## Os02g0149800 Probable protein phosphatase 2C 10 in Oryza sativa

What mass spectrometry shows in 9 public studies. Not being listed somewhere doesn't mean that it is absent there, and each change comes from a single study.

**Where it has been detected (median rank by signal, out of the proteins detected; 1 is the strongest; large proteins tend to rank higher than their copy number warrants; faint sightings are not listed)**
- anther [no. 360 of 1700 (1 study)]
- leaf (Oryza sativa with Magnaporthe oryzae) [no. 990 of 2300 (1 study)]
- leaf [no. 1900 of 6800 (6 studies, 520 to 2800)]
- seed [no. 1900 of 6000 (1 study)]
- seedling [no. 2100 of 4200 (1 study)]
- shoot (Oryza sativa with Rhizoctonia solani) [no. 2800 of 4300 (1 study)]
- shoot [no. 2900 of 4300 (1 study)]